Copper transporter 5.1 (COPT5.1) in Oryza sativa

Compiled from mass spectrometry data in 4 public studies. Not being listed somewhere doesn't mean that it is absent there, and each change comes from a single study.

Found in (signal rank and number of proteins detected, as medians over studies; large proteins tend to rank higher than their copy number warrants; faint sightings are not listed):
* leaf (Oryza sativa with Magnaporthe oryzae): #120 of 2300 (1 study)
* leaf: #770 of 5200 (4 studies, 280 to 2800)
* seed: #1000 of 6000 (1 study)